# stl-1 (Stomatin-like protein stl-1) in Caenorhabditis elegans

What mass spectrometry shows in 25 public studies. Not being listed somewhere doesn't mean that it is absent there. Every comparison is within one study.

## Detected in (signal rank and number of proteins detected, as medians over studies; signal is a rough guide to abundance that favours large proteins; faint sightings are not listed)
gonad  no. 760 of 2500 (1 study)
young adult  no. 1200 of 5200 (2 studies, 880 to 1500)
whole organism  no. 1100 of 4100 (6 studies, 530 to 2000)
whole animal  no. 1200 of 5000 (3 studies, 880 to 1400)
L4 larva  no. 1500 of 6000 (1 study)
whole body  no. 1500 of 5200 (6 studies, 840 to 2000)
larva  no. 1400 of 3300 (1 study)
gravid adult  no. 1400 of 3400 (1 study)
dauer larva  no. 1600 of 3100 (1 study)
intestine  no. 1400 of 2100 (1 study)
adult worm  no. 1400 of 2100 (1 study)

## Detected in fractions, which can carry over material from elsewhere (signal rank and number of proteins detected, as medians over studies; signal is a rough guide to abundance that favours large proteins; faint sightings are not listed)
whole animal, polysomes  no. 680 of 2900 (1 study)
L4 larva, mitochondria  no. 1400 of 5900 (1 study)

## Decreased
added Sip1 vs no added chaperone, in soluble fraction of lysate from non-synchronized hsp-17 deletion Caenorhabditis elegans heated at 37 °C: 1.9x (n=4)
daf-2(e1370) vs wild type, both at day 15 of adulthood, in whole adult C. elegans worms: 2.8x (n=4)

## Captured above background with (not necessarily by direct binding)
anti-Lys48-linked polyubiquitin IP vs anti-FLAG control IP, in immunoprecipitates from wild-type Caenorhabditis elegans at day 5 of adulthood: quantified only in K48 polyUb IP (n=3)
telomeric DNA (TTAGGC)n pull-down vs control DNA (AGGTCA)n pull-down, in biotinylated DNA pull-downs from nuclear-enriched extracts of gravid adult Caenorhabditis elegans: 4.7x (n=8, technical repeats)
Sip1 pull-down vs pre-immune serum control, at 20 °C, in antiserum co-immunoprecipitations from lysate of mixed-stage Caenorhabditis elegans worms: quantified only in Sip1 20 °C (n=3)
Hsp16.2 pull-down vs pre-immune serum control, at 20 °C, in antiserum co-immunoprecipitations from lysate of mixed-stage Caenorhabditis elegans worms: quantified only in Hsp16.2 20 °C (n=3)
ENDU-2::EGFP pull-down vs control pull-down, in anti-GFP immunoprecipitates from Caenorhabditis elegans animals: quantified only in ENDU-2 IP (n=2)

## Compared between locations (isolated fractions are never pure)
gonad vs intestine, single-worm tissue, in Caenorhabditis elegans: 3.9x higher (n=6)
gonad vs intestine, tissue pooled from five worms, in Caenorhabditis elegans: 1.8x higher (n=4)
gonad vs intestine, in Caenorhabditis elegans: 3.9x higher (n=3)